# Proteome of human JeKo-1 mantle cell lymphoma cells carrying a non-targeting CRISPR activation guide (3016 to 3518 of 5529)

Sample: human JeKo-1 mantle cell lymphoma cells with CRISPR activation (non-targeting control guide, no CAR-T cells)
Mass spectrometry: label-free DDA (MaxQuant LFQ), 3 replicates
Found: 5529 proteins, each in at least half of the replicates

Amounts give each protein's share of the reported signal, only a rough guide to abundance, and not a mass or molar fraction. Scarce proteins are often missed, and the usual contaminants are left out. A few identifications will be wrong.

TLK2: 22 ppm; APOBEC3G: 22 ppm; CCNB1: 22 ppm; FXN: 22 ppm; RBM12B: 22 ppm; AGAP2: 22 ppm; ECI2: 22 ppm; SAR1B: 22 ppm; GPATCH8: 21 ppm; EPSTI1: 21 ppm; ALOX5AP: 21 ppm; ACADSB: 21 ppm; CENPC: 21 ppm; METTL14: 21 ppm; FBXO22: 21 ppm; PPIE: 21 ppm; ORC2: 21 ppm; TAOK1: 21 ppm; RGS10: 21 ppm; CASP4: 21 ppm; USP19: 21 ppm; SRP19: 21 ppm; MEX3C: 21 ppm; WASHC2A/WASHC2C: 21 ppm; PRKAG1: 21 ppm; ZC3H8: 21 ppm; MORC3: 21 ppm.
SLC7A1: 21 ppm; ERGIC1: 21 ppm; BAG1: 21 ppm; STX4: 21 ppm; MAP2K7: 21 ppm; DHTKD1: 21 ppm; SETD3: 21 ppm; PLCL2: 21 ppm; GPN1: 21 ppm; TXNDC12: 21 ppm; SPEN: 21 ppm; RIOX1: 21 ppm; NDUFS8: 21 ppm; INTS9: 21 ppm; TOE1: 21 ppm; PARP9: 21 ppm; KIF20A: 21 ppm; HIP1: 21 ppm; WDR26: 21 ppm; MED15: 21 ppm; EXOC1: 21 ppm; MIF4GD: 21 ppm; TK1: 21 ppm; RPP40: 21 ppm; CDK7: 21 ppm; MRPL21: 21 ppm; RFTN1: 21 ppm.
ARL1: 21 ppm; ZMIZ1: 21 ppm; DYNC1LI2: 21 ppm; TTI2: 21 ppm; TMED2: 20 ppm; AUP1: 20 ppm; ILVBL: 20 ppm; NDUFB4: 20 ppm; EPS15: 20 ppm; FOXP1: 20 ppm; ATP6V1D: 20 ppm; ARIH2: 20 ppm; NUDT15: 20 ppm; ARPC1A: 20 ppm; TCF4: 20 ppm; BAX: 20 ppm; COQ5: 20 ppm; ACAA1: 20 ppm; UBE3C: 20 ppm; GOLPH3: 20 ppm; UQCR10: 20 ppm; ANAPC5: 20 ppm; DPH2: 20 ppm; RRP36: 20 ppm; GMIP: 20 ppm; UBL4A: 20 ppm; TOX4: 20 ppm.
USP34: 20 ppm; PTRH2: 20 ppm; RPTOR: 20 ppm; MMUT: 20 ppm; BLOC1S3: 20 ppm; MRPS24: 20 ppm; BRD8: 20 ppm; TRAPPC1: 20 ppm; NUDT2: 20 ppm; MRPS18B: 20 ppm; CD2BP2: 20 ppm; CYRIA: 20 ppm; CCDC97: 20 ppm; MNAT1: 20 ppm; CWC27: 20 ppm; NRF1: 20 ppm; THAP11: 20 ppm; HSDL1: 20 ppm; ARMC1: 20 ppm; TMEM109: 20 ppm; UBQLN2: 20 ppm; STX8: 20 ppm; DLG1: 20 ppm; COMTD1: 20 ppm; YIPF5: 20 ppm; NACC1: 20 ppm; STX5: 20 ppm.
SCYL2: 20 ppm; ACSF2: 20 ppm; CLPTM1: 20 ppm; PARVG: 20 ppm; ZNF687: 19 ppm; TRAPPC12: 19 ppm; EEF2K: 19 ppm; DNAJC10: 19 ppm; PAXBP1: 19 ppm; MRPL18: 19 ppm; WDR41: 19 ppm; PEG10: 19 ppm; POLR3B: 19 ppm; CHMP2A: 19 ppm; MRPL27: 19 ppm; SEPTIN3: 19 ppm; ACYP1: 19 ppm; NDUFC2: 19 ppm; PYCR3: 19 ppm; NOP53: 19 ppm; NUF2: 19 ppm; CCNA2: 19 ppm; MRPL49: 19 ppm; FAH: 19 ppm; IFI30: 19 ppm; SUPT4H1: 19 ppm; RBM19: 19 ppm.
EXOC5: 19 ppm; CARMIL2: 19 ppm; ITGB2: 19 ppm; CWF19L2: 19 ppm; VIPAS39: 19 ppm; DUSP12: 19 ppm; PGM3: 19 ppm; NUSAP1: 19 ppm; OTUD4: 19 ppm; UTP23: 19 ppm; ACY1: 19 ppm; FDFT1: 19 ppm; BLM: 19 ppm; WAC: 19 ppm; GBE1: 19 ppm; MRPL48: 19 ppm; INTS6: 19 ppm; KIDINS220: 19 ppm; RCHY1: 19 ppm; LRRC57: 19 ppm; NUB1: 19 ppm; EML3: 19 ppm; SIRT6: 19 ppm; IFIH1: 19 ppm; P4HA1: 19 ppm; CUSTOS: 19 ppm; MRPL32: 19 ppm.
MIA2: 18 ppm; MICAL1: 18 ppm; MRPS33: 18 ppm; RER1: 18 ppm; MON2: 18 ppm; CDC27: 18 ppm; TP63: 18 ppm; KCMF1: 18 ppm; HCK: 18 ppm; AGFG1: 18 ppm; EPM2AIP1: 18 ppm; SIT1: 18 ppm; KIAA1143: 18 ppm; MCU: 18 ppm; PARG: 18 ppm; PI4KB: 18 ppm; GOPC: 18 ppm; MRPL35: 18 ppm; AAMDC: 18 ppm; MOCS3: 18 ppm; MVK: 18 ppm; STK26: 18 ppm; RABEP1: 18 ppm; GNB1L: 18 ppm; PFDN4: 18 ppm; TMX2: 18 ppm; UFSP2: 18 ppm.
RAD18: 18 ppm; MRPS15: 18 ppm; HEXIM1: 18 ppm; DIAPH2: 18 ppm; LARS2: 18 ppm; DGLUCY: 18 ppm; FLYWCH2: 18 ppm; ARL2BP: 18 ppm; ZMPSTE24: 18 ppm; UBE2C: 18 ppm; IREB2: 18 ppm; ATP6V1F: 18 ppm; SLFN11: 18 ppm; UVRAG: 18 ppm; GK/GK3: 18 ppm; DDX49: 18 ppm; TMED9: 18 ppm; PPP6R1: 18 ppm; LTV1: 18 ppm; ISOC1: 18 ppm; 40S ribosomal protein S15a (H3BN98): 18 ppm; RPP38: 18 ppm; AVL9: 18 ppm; UAP1: 18 ppm; TMED8: 18 ppm; SPG7: 18 ppm; PLK1: 18 ppm.
GLYR1: 18 ppm; TAP1: 18 ppm; OTUD5: 18 ppm; MBD2: 18 ppm; GTF2H1: 18 ppm; MRPL30: 18 ppm; SGPP1: 18 ppm; SS18: 18 ppm; LARP4: 18 ppm; CDC40: 18 ppm; RRM domain-containing protein (M0QYT0): 18 ppm; PRPF39: 18 ppm; GSTCD: 18 ppm; TM9SF4: 18 ppm; RPS6KB2: 17 ppm; LIN7C: 17 ppm; DOCK7: 17 ppm; RAB11FIP1: 17 ppm; KIF15: 17 ppm; GPALPP1: 17 ppm; CHTF18: 17 ppm; MIOS: 17 ppm; NISCH: 17 ppm; KMT2C: 17 ppm; IGSF8: 17 ppm; NBN: 17 ppm; POLD3: 17 ppm.
DICER1: 17 ppm; NDC80: 17 ppm; SPC24: 17 ppm; DCAF11: 17 ppm; RALGPS2: 17 ppm; TREX1: 17 ppm; ANKRD28: 17 ppm; PHC2: 17 ppm; ABCB7: 17 ppm; LIMA1: 17 ppm; HSBP1: 17 ppm; CAMK2G: 17 ppm; MPDU1: 17 ppm; CCNL2: 17 ppm; PIK3C3: 17 ppm; SDCBP: 17 ppm; PDPR: 17 ppm; RSBN1L: 17 ppm; RRAGA/RRAGB: 17 ppm; NDUFS7: 17 ppm; ELP6: 17 ppm; TAF2: 17 ppm; NSMCE2: 17 ppm; DNASE2: 17 ppm; SLMAP: 17 ppm; CNOT10: 17 ppm; BAZ2A: 17 ppm.
PUM2: 17 ppm; HIBADH: 17 ppm; SLC44A1: 17 ppm; MRPS12: 17 ppm; TBC1D23: 17 ppm; TOR4A: 17 ppm; CD40: 17 ppm; SCRIB: 17 ppm; MAPK9: 17 ppm; RSBN1: 17 ppm; TMEM192: 17 ppm; SERPINB6: 17 ppm; RNGTT: 17 ppm; RBM38/RBM24: 17 ppm; SPC25: 17 ppm; PCIF1: 17 ppm; CKAP2: 17 ppm; STRIP1: 17 ppm; SEC11C: 17 ppm; ARMH3: 17 ppm; DEF6: 17 ppm; MBD1: 17 ppm; MIA3: 17 ppm; AKAP9: 17 ppm; STK11IP: 16 ppm; IRF3: 16 ppm; MPZL1: 16 ppm.
LZTFL1: 16 ppm; WDR44: 16 ppm; POU2F2: 16 ppm; TRAF4: 16 ppm; CCDC43: 16 ppm; PCID2: 16 ppm; YME1L1: 16 ppm; GSDMD: 16 ppm; SNF8: 16 ppm; CASP8: 16 ppm; TRAPPC4: 16 ppm; CHM: 16 ppm; PHKG2: 16 ppm; RAD51: 16 ppm; IGHD: 16 ppm; SPG21: 16 ppm; CMC1: 16 ppm; PCYOX1L: 16 ppm; UBP1: 16 ppm; FTSJ1: 16 ppm; NSD2: 16 ppm; MFN2: 16 ppm; EIF2AK4: 16 ppm; SUGP1: 16 ppm; ZNF574: 16 ppm; ANAPC2: 16 ppm; UBE2A: 16 ppm.
ASCC3: 16 ppm; MLST8: 16 ppm; GOSR1: 16 ppm; OXA1L: 16 ppm; BLOC1S4: 16 ppm; SAMD1: 16 ppm; ARL6IP4: 16 ppm; UBE2H: 16 ppm; ARPP19: 16 ppm; GNPAT: 16 ppm; TBC1D13: 16 ppm; C17orf75: 16 ppm; DVL2: 16 ppm; AGO2: 16 ppm; WDR91: 16 ppm; RAMAC/RAMACL: 16 ppm; TMEM126A: 16 ppm; SLC25A20: 16 ppm; PREPL: 16 ppm; WTAP: 16 ppm; RPE: 16 ppm; ZAP70: 16 ppm; TYW1: 16 ppm; ZBTB17: 16 ppm; GINS1: 16 ppm; MRM3: 16 ppm; WIZ: 16 ppm.
TRIP11: 16 ppm; FOXRED1: 16 ppm; CARS2: 16 ppm; INTS2: 16 ppm; UBE2V2: 16 ppm; SLC38A5: 15 ppm; REPS1: 15 ppm; SCO1: 15 ppm; MAGT1: 15 ppm; OSBPL9: 15 ppm; C2orf49: 15 ppm; ZFC3H1: 15 ppm; UBE2Z: 15 ppm; TDP2: 15 ppm; SCFD2: 15 ppm; UBXN4: 15 ppm; KYAT1: 15 ppm; PM20D2: 15 ppm; NSMCE1: 15 ppm; ATL2: 15 ppm; VARS2: 15 ppm; GTF2H3: 15 ppm; WDR76: 15 ppm; MRPL20: 15 ppm; MT1X/MT1G/MT2A/…: 15 ppm; KMT2A: 15 ppm; UBE2S: 15 ppm.
DYNLL2: 15 ppm; NDUFAF1: 15 ppm; SPTLC2: 15 ppm; DDB2: 15 ppm; GBA1: 15 ppm; SPAST: 15 ppm; DPH5: 15 ppm; AP2S1: 15 ppm; L2HGDH: 15 ppm; NADSYN1: 15 ppm; RAB30: 15 ppm; MRPL28: 15 ppm; POLR2L: 15 ppm; AKT1: 15 ppm; SLC1A4: 15 ppm; ORC6: 15 ppm; KATNA1: 15 ppm; MECR: 15 ppm; MYL6B: 15 ppm; ZC3H7B: 15 ppm; CCNH: 15 ppm; COMMD10: 15 ppm; OXCT1: 15 ppm; PRUNE1: 15 ppm; ARID3A: 15 ppm; MIEN1: 15 ppm; TASOR: 15 ppm.
RSRC1: 15 ppm; CBR4: 15 ppm; SMN1: 15 ppm; RABL3: 15 ppm; MEF2D: 15 ppm; PLCB3: 15 ppm; PSD4: 15 ppm; SNX18: 15 ppm; MPHOSPH8: 15 ppm; CHD2: 15 ppm; KIN: 15 ppm; FCGR2B: 15 ppm; TRAPPC6B: 15 ppm; NDUFA2: 15 ppm; CCDC88A: 15 ppm; PCGF6: 15 ppm; FER: 15 ppm; POM121C: 15 ppm; GSTM2: 15 ppm; SEC11A: 15 ppm; PXMP2: 15 ppm; CYTH1: 15 ppm; FSD1: 15 ppm; CDK12: 15 ppm; BRD3: 15 ppm; SFXN4: 15 ppm; BEND4: 15 ppm.
YRDC: 15 ppm; CDS2: 15 ppm; CC2D1A: 15 ppm; C11orf98: 15 ppm; DPM3: 15 ppm; MRPS16: 15 ppm; GTF2A2: 15 ppm; ZNG1B: 15 ppm; PPM1E: 15 ppm; ARMT1: 14 ppm; GCC1: 14 ppm; COMMD5: 14 ppm; TUT7: 14 ppm; NADK2: 14 ppm; MAZ: 14 ppm; BABAM1: 14 ppm; LPGAT1: 14 ppm; BLVRA: 14 ppm; GGA3: 14 ppm; CTSA: 14 ppm; TAF8: 14 ppm; MPG: 14 ppm; ACTR1B: 14 ppm; NPC2: 14 ppm; BUD23: 14 ppm; PPP6R2: 14 ppm; APTX: 14 ppm.
CLMN: 14 ppm; PYCARD: 14 ppm; CASP7: 14 ppm; PIK3C2A: 14 ppm; COMMD1: 14 ppm; COG5: 14 ppm; CYB5R1: 14 ppm; SHMT1: 14 ppm; KLHL14: 14 ppm; CCDC93: 14 ppm; UBE4A: 14 ppm; PPFIA1: 14 ppm; NFYC: 14 ppm; ERCC6L: 14 ppm; TRIM26: 14 ppm; LSM5: 14 ppm; CD72: 14 ppm; TFB1M: 14 ppm; ELP4: 14 ppm; AP1S2: 14 ppm; IRF2BPL: 14 ppm; TRIM23: 14 ppm; GAMT: 14 ppm; UBE2T: 14 ppm; POLR3E: 14 ppm; CHAF1A: 14 ppm; ACBD6: 14 ppm.
LLPH: 14 ppm; COX6A1: 14 ppm; CXorf38: 14 ppm; RAB5B: 14 ppm; SSU72: 14 ppm; RHOT2: 14 ppm; ELMOD2: 14 ppm; UQCC2: 14 ppm; GTF2E2: 14 ppm; ENPP4: 14 ppm; GGA1: 14 ppm; CPPED1: 14 ppm; ZFP91: 14 ppm; FAM76B: 14 ppm; INPP5B: 14 ppm; EP400: 14 ppm; STT3B: 14 ppm.